**Neutral lipids, free fatty acids and ceramides in human umbilical arterial cord blood plasma [1-248 of 497]**

Plasma was prepared from arterial umbilical cord blood collected at birth. This blood returns from the fetus to the placenta. Lipids were extracted with methyl tert-butyl ether and quantified by a targeted direct-infusion method covering cholesteryl esters, triglycerides, diglycerides, free fatty acids, ceramides and hexosylceramides. In this assay, triglycerides are reported by one identified fatty acid plus the combined composition of the other two chains.

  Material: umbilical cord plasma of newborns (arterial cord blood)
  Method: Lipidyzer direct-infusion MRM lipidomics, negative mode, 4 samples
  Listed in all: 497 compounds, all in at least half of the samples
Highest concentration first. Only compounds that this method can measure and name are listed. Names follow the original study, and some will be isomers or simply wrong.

  CE 18:1
  CE 16:0
  FA 16:0
  CE 18:2
  FA 18:0
  CE 20:4
  CE 16:1
  TG 18:1_34:1
  CE 18:0
  TG 16:0_36:2
  TG 18:1_34:2
  TG 16:0_34:1
  TG 16:0_36:3
  TG 16:0_34:2
  FA 18:1
  TG 18:2_34:1
  TG 18:1_36:2
  TG 18:1_32:1
  TG 18:1_32:0
  CE 20:3
  TG 18:2_34:2
  TG 16:1_34:1
  TG 18:1_36:3
  CE 14:0
  FA 18:2
  FA 22:1
  TG 18:1_34:0
  CE 22:6
  TG 16:0_36:4
  CE 18:3
  TG 18:1_36:1
  TG 16:1_34:2
  TG 22:6_34:1
  TG 18:2_32:0
  TG 18:2_32:1
  TG 18:2_36:2
  TG 16:0_36:1
  TG 16:1_36:2
  TG 16:0_34:3
  FA 22:5
  TG 20:4_34:1
  FA 20:0
  TG 18:1_34:3
  TG 18:0_34:1
  FA 24:1
  TG 16:0_32:1
  FA 17:0
  CE 17:0
  TG 22:6_34:2
  TG 16:1_36:3
  FA 20:4
  FA 24:0
  TG 18:1_36:4
  TG 18:0_36:2
  FA 16:1
  TG 20:4_34:2
  TG 18:0_34:2
  TG 22:5_34:1
  TG 18:2_36:3
  TG 18:1_32:2
  TG 18:2_34:0
  FA 22:0
  FA 20:3
  TG 16:0_34:0
  TG 18:0_36:3
  FA 12:0
  FA 22:6
  TG 18:2_36:1
  TG 20:3_34:1
  TG 16:0_38:5
  TG 20:4_36:2
  CE 15:0
  TG 22:5_34:2
  FA 15:0
  TG 58:8_22:6
  TG 18:3_34:1
  TG 16:0_38:4
  TG 14:0_36:2
  TG 22:6_32:0
  TG 16:0_32:0
  TG 22:6_32:1
  TG 16:1_32:1
  CE 22:5
  TG 18:1_38:5
  TG 18:1_30:0
  CE 20:5
  TG 16:0_32:2
  TG 14:0_34:1
  TG 18:2_34:3
  TG 16:0_38:6
  TG 14:0_36:3
  TG 20:4_36:3
  TG 16:1_36:1
  TG 16:0_40:7
  TG 58:9_22:6
  TG 16:1_34:0
  TG 18:1_38:6
  TG 20:3_34:2
  TG 18:1_38:4
  TG 18:2_36:4
  TG 14:0_34:2
  TG 18:0_32:1
  FA 20:1
  TG 20:4_32:0
  TG 16:1_32:0
  TG 16:1_36:4
  TG 20:4_32:1
  TG 16:0_40:6
  FA 18:3
  FA 14:1
  TG 18:1_33:1
  TG 18:3_34:2
  FA 20:2
  TG 20:4_36:1
  TG 22:5_32:1
  TG 58:7_22:5
  TG 22:5_32:0
  TG 18:1_30:1
  TG 16:0_36:5
  TG 18:0_32:0
  TG 16:0_38:3
  TG 18:0_36:4
  TG 20:3_36:2
  FA 22:4
  TG 22:4_34:1
  TG 20:4_34:0
  TG 22:6_34:0
  TG 18:1_36:0
  TG 18:0_36:1
  DG 18:1_18:2
  CE 20:2
  TG 16:0_35:2
  TG 18:1_35:1
  TG 18:2_38:5
  TG 18:2_30:0
  TG 20:3_32:1
  FA 20:5
  TG 58:8_18:1
  TG 20:2_34:1
  TG 18:1_36:5
  TG 18:0_34:0
  TG 18:3_36:2
  TG 16:1_34:3
  TG 18:0_34:3
  TG 58:8_22:5
  TG 58:7_22:6
  TG 20:3_32:0
  TG 20:4_36:4
  TG 18:2_32:2
  TG 18:1_38:3
  TG 16:0_39:1
  TG 18:2_38:4
  TG 16:0_40:8
  TG 18:2_38:6
  TG 58:10_22:6
  TG 16:0_40:5
  TG 58:7_18:1
  Cer 18:1;O2/24:0
  Hex2Cer 16:0
  TG 22:6_34:3
  TG 20:3_36:3
  TG 22:4_34:2
  TG 18:3_32:0
  TG 20:4_34:3
  TG 16:1_32:2
  TG 18:2_35:2
  TG 16:1_38:5
  TG 16:0_36:0
  TG 16:0_33:1
  TG 18:1_34:4
  TG 58:9_20:4
  TG 20:2_34:2
  TG 20:5_34:1
  TG 18:1_33:0
  TG 14:0_36:1
  DG 18:1_18:1
  TG 18:1_38:2
  TG 22:5_34:0
  TG 18:0_38:5
  TG 18:3_36:3
  TG 16:1_38:4
  DG 16:0_18:1
  TG 16:0_38:2
  TG 18:2_33:1
  TG 16:0_35:1
  TG 16:1_38:6
  TG 20:1_34:1
  TG 22:6_32:2
  TG 20:3_34:0
  TG 18:3_32:1
  TG 18:2_30:1
  TG 16:0_30:1
  TG 20:4_38:6
  TG 17:0_34:1
  CE 22:4
  TG 17:0_36:2
  TG 16:0_37:0
  TG 22:5_34:3
  TG 20:3_36:1
  CE 20:1
  TG 58:8_20:4
  TG 58:6_18:1
  TG 58:9_18:1
  TG 18:2_36:0
  TG 18:0_32:2
  TG 58:6_22:5
  DG 16:0_18:2
  TG 18:1_39:1
  TG 14:0_32:1
  TG 18:0_38:4
  HexCer with a 24:0 acyl chain
  TG 22:4_32:0
  CE 20:0
  TG 60:11_22:6
  TG 18:3_34:0
  TG 14:0_36:4
  TG 16:0_30:0
  TG 58:9_22:5
  TG 18:2_35:1
  TG 14:0_34:3
  TG 58:9_18:2
  TG 22:4_32:1
  TG 18:1_31:0
  TG 17:0_34:2
  TG 18:1_38:7
  TG 20:2_32:1
  TG 17:0_36:3
  TG 18:2_36:5
  TG 20:5_34:2
  TG 18:0_38:6
  TG 16:0_34:4
  TG 20:3_34:3
  TG 20:2_36:2
  TG 18:2_38:3
  TG 20:4_32:2
  TG 18:3_36:1
  TG 60:10_22:6
  TG 18:1_37:0
  TG 16:1_40:7
  Cer 18:1;O2/24:1
  TG 60:12_22:6
  TG 20:3_36:4
  TG 58:8_18:2
  TG 22:6_30:0
  TG 58:6_22:4
  TG 16:0_33:2
  DG 14:0_14:0
  DG 20:0_20:0

Cholesteryl oleate and cholesteryl palmitate rank above cholesteryl linoleate, which is the usual leader in adult plasma. This is in line with the lower linoleic acid content of fetal blood. Among the triglycerides, species with palmitate or oleate as the identified chain are the most abundant, and free palmitic and stearic acids are prominent. Free fatty acids are prone to contamination from handling and plastics.